Saccharomyces cerevisiae GPP1 (Glycerol-1-phosphate phosphohydrolase 1)

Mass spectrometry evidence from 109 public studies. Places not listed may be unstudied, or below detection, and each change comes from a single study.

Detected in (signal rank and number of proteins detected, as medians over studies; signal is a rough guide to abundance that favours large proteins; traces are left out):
* cultured cells  #110 of 2800 (94 studies, middle half 65 to 210)
* yeast bread (Triticum aestivum with Saccharomyces cerevisiae)  #400 of 1400 (1 study)
* colonies  #900 of 2500 (1 study)
* meiotic cells  #1100 of 2600 (1 study)

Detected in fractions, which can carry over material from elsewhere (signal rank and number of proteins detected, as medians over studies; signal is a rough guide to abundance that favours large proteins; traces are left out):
* cultured cells, soluble fraction  #78 of 2200 (4 studies, 53 to 98)
* cultured cells, cytosol  #88 of 2600 (1 study)
* cultured cells, insoluble fraction  #160 of 3000 (2 studies, 110 to 210)
* cultured cells, 12,000 g pellet  #180 of 3600 (1 study)
* cultured cells, 3,000 g pellet  #210 of 3900 (1 study)
* cultured cells, 24,000 g pellet  #200 of 3400 (1 study)
* cultured cells, 6,000 g pellet  #220 of 4000 (1 study)
* cultured cells, 1,000 g pellet  #230 of 3900 (1 study)
* cultured cells, monosome fraction F1  #160 of 1000 (1 study)
* cultured cells, nucleus  #400 of 3400 (2 studies, 41 to 750)
* cultured cells, vacuoles  #330 of 2100 (1 study)
* cultured cells, 78,000 g pellet  #410 of 2800 (1 study)
* cultured cells, polysome fraction F2 (disomes)  #240 of 920 (1 study)
* cultured cells, polysome fraction F3  #220 of 840 (1 study)
* cultured cells, chromatin  #540 of 4300 (2 studies, 440 to 640)
* cultured cells, mitochondria  #510 of 3500 (2 studies, 460 to 550)
* cultured cells, ribosomes  #450 of 1900 (1 study)

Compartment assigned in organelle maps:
* cytosol  yeast cells

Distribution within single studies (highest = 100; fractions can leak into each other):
* fractions of cultured cells: whole 100, crude membranes 16, carbonate-washed membranes 12, ER membranes, Rtn1 immunoisolation 9
* fractions of cultured cells: 30 kDa filter retentate 100, 50 kDa filter retentate 63, 100 kDa filter retentate 32
* fractions of cultured cells: cytosol 100, 3,000 g pellet 31, 1,000 g pellet 25, 6,000 g pellet 22, down to 78,000 g pellet 6

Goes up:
* whi2 deletion vs wild type, in Saccharomyces cerevisiae P1 strain colonies grown 4 days on GMA medium: 1.9× (n=3)
* psr1 psr2 double deletion vs wild type, in Saccharomyces cerevisiae P1 strain colonies grown 4 days on GMA medium: 2× (n=3)
* 42 °C for 30 min vs 25 °C, in Saccharomyces cerevisiae cultures (total lysate): 1.6× (n=3)
* nitrogen limitation (C/N 30) vs carbon limitation, in Saccharomyces cerevisiae chemostat cultures at dilution rate 0.2 per hour: 2.2× (n=2)
* nitrogen limitation (C/N 50) vs carbon limitation, in Saccharomyces cerevisiae chemostat cultures at dilution rate 0.2 per hour: 4.6× (n=2)
* nitrogen limitation (C/N 115) vs carbon limitation, in Saccharomyces cerevisiae chemostat cultures at dilution rate 0.2 per hour: 6.9× (n=2)
* 42 °C for 60 min vs 25 °C, Hsf1-depleted Msn2/4-deleted cells, in Saccharomyces cerevisiae cells: 3.4× (n=3)
* 37 °C for 60 min vs 25 °C, Hsf1-depleted Msn2/4-deleted cells, in Saccharomyces cerevisiae cells: 2.6× (n=3)
* Hsf1 depletion with Msn2/Msn4 deletion vs wild type, at 37 °C for 60 min, in Saccharomyces cerevisiae cells: 3.5× (n=3)
* Hsf1 depletion with Msn2/Msn4 deletion vs wild type, at 42 °C for 60 min, in Saccharomyces cerevisiae cells: 2.9× (n=3); this study has 2 more such comparisons
* 30 min recovery vs YPE growth, wild type, in Saccharomyces cerevisiae cells: 2× (n=3)
* 2 h recovery vs YPE growth, wild type, in Saccharomyces cerevisiae cells: 3× (n=3)
* desiccated and rehydrated soluble fraction vs total lysate, in clarified lysate of Saccharomyces cerevisiae BY4742 cells from log-phase culture: 1.9× (n=3)
* gid9 deletion vs wild type, both on ethanol, in Saccharomyces cerevisiae cells: 1.7× (n=4)

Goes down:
* 37 °C for 60 min vs 25 °C, wild type, in Saccharomyces cerevisiae cells: 1.7× (n=3)
* 10 h vs 0 h in sporulation medium, in diploid SK1 budding yeast cells: 2.7× (n=3)
* ethanol vs glucose as carbon source, wild type, in Saccharomyces cerevisiae cells: 8.8× (n=4)
* oleate vs glucose as carbon source, in whole cells of Saccharomyces cerevisiae strain BY4741: 3× (n=4)
* Sam37 S194E,S199E,T201E phosphomimetic mutant vs wild type, both at 37 °C, in mitochondria isolated from Saccharomyces cerevisiae YPH499 cells: 1.5× (n=4)

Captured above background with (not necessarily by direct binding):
* intermembrane space APEX vs no APEX, wild type, in streptavidin pull-downs of biotinylated proteins from isolated mitochondria of Saccharomyces cerevisiae: quantified only in WT IMS-APEX (n=4)

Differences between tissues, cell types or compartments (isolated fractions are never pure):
* pellet vs supernatant fraction, unstressed, in high-speed sedimentation fractions of cross-linked lysate of Saccharomyces cerevisiae cells expressing Myc-tagged Tpk3: 86× lower (n=3)
* Elo3-isolated ER membranes vs whole cell lysate, in Saccharomyces cerevisiae cells expressing Elo3 bait grown in SCD complete medium: 5.9× lower (n=3)
* Rtn1-isolated ER membranes vs whole cell lysate, in Saccharomyces cerevisiae cells expressing Rtn1 bait grown in SCD complete medium: 6.2× lower (n=3)

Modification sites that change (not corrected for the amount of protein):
* S116 phosphorylation (P41277): rapamycin for 1 h vs untreated, in npr1 deletion cells, in Saccharomyces cerevisiae cells grown in synthetic dextrose complete medium: 1.8× higher (n=3)
* S9 phosphorylation (P41277): 8 days of starvation vs exponential growth, both untreated, in Saccharomyces cerevisiae cells grown in SD medium: 3.4× lower (n=3)